## Danio rerio pdcd4a, Programmed cell death protein 4

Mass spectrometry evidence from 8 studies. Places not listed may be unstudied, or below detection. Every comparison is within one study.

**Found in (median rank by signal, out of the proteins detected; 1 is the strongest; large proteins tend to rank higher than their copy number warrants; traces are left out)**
- liver	rank 550 of 5200 (1 study)
- larval trunk	rank 780 of 5700 (1 study)
- embryo	rank 1000 of 3800 (1 study)
- sperm	rank 1600 of 4700 (1 study)
- atrium	rank 1800 of 5300 (1 study)
- ventricle	rank 2200 of 5000 (1 study)
- PAC2 cells	rank 4000 of 6400 (1 study)

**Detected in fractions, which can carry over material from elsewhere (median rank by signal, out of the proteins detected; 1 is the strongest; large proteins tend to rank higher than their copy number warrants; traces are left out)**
- lens, cortex	rank 290 of 1600 (1 study)
- lens, nucleus	rank 380 of 1500 (1 study)

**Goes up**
- bbs1 knockout vs wild type, in whole eyes of adult zebrafish: 10x (n=4)
- day 14 (stationary phase) vs day 8 (exponential phase), in zebrafish PAC2 embryonic cell line cultured cells: 1.7x (n=4)
- day 28 (late stationary phase) vs day 4 (early exponential phase), in zebrafish PAC2 embryonic cell line cultured cells: 3.6x (n=3)
- day 18 (early stationary phase) vs day 7 (mid-exponential phase), in zebrafish PAC2 embryonic cell line cultured cells: 3.5x (n=3)